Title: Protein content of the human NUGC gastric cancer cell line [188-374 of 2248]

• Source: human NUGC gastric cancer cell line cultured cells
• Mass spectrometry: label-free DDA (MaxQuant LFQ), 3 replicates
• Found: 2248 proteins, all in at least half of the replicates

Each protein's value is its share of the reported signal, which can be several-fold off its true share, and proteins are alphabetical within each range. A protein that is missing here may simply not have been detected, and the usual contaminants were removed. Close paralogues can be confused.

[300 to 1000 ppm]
• AARS1
• ACSM3
• ACTR3
• AGR2
• AHCY
• ALDH18A1
• ALDH1B1
• ALYREF
• ANP32A
• ANXA5
• AP2B1
• APRT
• ARF1/ARF3
• ATIC
• ATP1B1
• ATP5PO
• BLVRB
• BTF3
• CACYBP
• CAD
• CANX
• CAP1
• CAPZA2
• CAPZB
• CAT
• CD44
• CKMT1A
• CMPK1
• COPB2
• CSE1L
• CTNND1
• CTSD
• CTTN
• DARS1
• DDX21
• DPP3
• ECH1
• EEF1A2
• EIF2S3/EIF2S3B
• EIF4G1
• EIF6
• ENO2
• EPS8L2
• ETFA
• ETFB
• FABP5
• FEN1
• FH
• FKBP4
• FLNB
• FUS
• G3BP1
• GART
• GFPT1
• GLUD1/GLUD2
• GMDS
• GOT1
• GOT2
• GPD1
• GRHPR
• H1-2
• HADHB
• HDGF
• HNRNPA1/HNRNPA1L2/HNRNPA1L3
• HNRNPD
• HNRNPF
• HNRNPH1
• HNRNPR
• HSD17B12
• HSD17B4
• HSPA4
• HSPH1
• IARS1
• IGF2BP3
• IMPDH2
• IPO5
• IQGAP2
• JUP
• KRT7
• LAD1
• LCN2
• LETM1
• LIMA1
• LMNB1
• LONP1
• MACROH2A1
• MAP4
• MGST1
• MTCH2
• MTHFD1
• MYH14
• MYL6
• NACA
• NAMPT
• NARS1
• NHERF1
• NIBAN2
• NONO
• NOP56
• NPEPPS
• NQO1
• NUMA1
• OGDH
• PAICS
• PARK7
• PARP1
• PDIA4
• PLS3
• PNP
• PNPO
• PPP1CA
• PPP2R1A
• PRDX2
• PRDX3
• PRDX5
• PRDX6
• PRMT1
• PRPF19
• PRPF8
• PSMA5
• PSMA6
• PSMD1
• PTGES3
• PTMA
• PYCR1
• RAB14
• RAB1A
• RAN
• RAP1B/RAP1BL
• RARS1
• RNH1
• RNPEP
• RPL11
• RPL13A/RPL13AP3
• RPL17
• RPL18
• RPL21
• RPL22
• RPL23
• RPL23A
• RPL27
• RPL3
• RPL30
• RPL7
• RPL8
• RPL9
• RPS11
• RPS12
• RPS14
• RPS16
• RPS18
• RPS2
• RPS20
• RPS4X
• RPS5
• RPS6
• RPS9
• RRBP1
• RTN4
• RUVBL1
• SEPTIN9
• SERPINB1
• SERPINH1
• SET
• SF3B1
• SF3B2
• SFN
• SHMT2
• SLC25A3
• SLC25A6
• SLC3A2
• SND1
• SNRNP200
• SNRPD1
• STOML2
• SUCLG2
• TAGLN2
• TMPO
• TTLL12
• TUBB8
• TXNRD1
• VCL
• VDAC2
• WDR1
• XPO1
• YARS1
• YBX1